**Arabidopsis thaliana (thale cress) hypothetical protein (At3g07640) [AT3G07640]**

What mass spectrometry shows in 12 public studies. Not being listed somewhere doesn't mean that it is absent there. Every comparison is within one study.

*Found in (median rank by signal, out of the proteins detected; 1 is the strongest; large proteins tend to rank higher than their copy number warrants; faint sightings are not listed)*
seed; no. 2700 of 7800 (1 study)
shoot; no. 2500 of 6100 (2 studies, 1500 to 3500)
seedling; no. 3000 of 6100 (3 studies, 2700 to 3200)
whole plant; no. 3400 of 6500 (3 studies, 2400 to 6800)
root; no. 3700 of 7600 (3 studies, 2900 to 4700)

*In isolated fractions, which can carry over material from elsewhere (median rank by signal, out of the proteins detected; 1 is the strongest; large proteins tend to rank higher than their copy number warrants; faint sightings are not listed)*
cell suspension culture, soluble fraction; no. 970 of 6000 (1 study)

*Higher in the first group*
Cvi-0 vs Col-0, imbibed seeds, polysomal fraction — seeds of Arabidopsis thaliana accession Cvi-0 vs seeds of Arabidopsis thaliana accession Col-0 — 3.3× (n=3)
carbon starvation vs control with carbon, in atg8 nine-gene mutant — Arabidopsis thaliana plants — 2.8× (n=4)
nitrogen starvation vs control with nitrogen, in atg8 nine-gene mutant — Arabidopsis thaliana plants — 1.5× (n=4)

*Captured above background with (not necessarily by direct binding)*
PAG1 pull-down vs untagged Col-0 control, both without ATP — affinity purifications from Arabidopsis thaliana seedlings — quantified only in PAG1 no ATP (n=3)